## Colonic mucosal lipids in conventional mice immediately after acute restraint stress versus unstressed mice

Adult male conventionally raised C57BL/6J mice were restrained for 15 minutes in a ventilated 50 mL tube and culled at once, then compared with unstressed mice from the same colony. Colonic mucosal scrapings were profiled for late-eluting lipids in positive ion mode. Acute restraint activates the hypothalamic–pituitary–adrenal axis and the sympathetic nervous system, both of which act on the gut.

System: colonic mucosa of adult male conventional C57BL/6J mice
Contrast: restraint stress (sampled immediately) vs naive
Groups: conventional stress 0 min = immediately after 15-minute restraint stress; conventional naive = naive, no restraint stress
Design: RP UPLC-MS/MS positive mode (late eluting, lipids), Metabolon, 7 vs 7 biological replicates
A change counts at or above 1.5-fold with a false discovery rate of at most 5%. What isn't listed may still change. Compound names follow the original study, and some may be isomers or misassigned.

Of 134 compounds compared, 1 was higher and 3 lower in “conventional stress 0 min” than in “conventional naive”.

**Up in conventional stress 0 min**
SM 18:1;O2/18:0 [1.5×, 7/7 agree]

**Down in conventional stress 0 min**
LPC P-16:0 (tentative) [2×, 7/7 agree]
LPC 16:1 (tentative) [1.8×, 7/7 agree]
LPE P-18:1 (tentative) [1.8×, 7/7 agree]

Three of the four shifts that pass the test are lysophospholipids, including the ether-linked species LPC P-16:0 and LPE P-18:1, which fall right after restraint, while one sphingomyelin rises.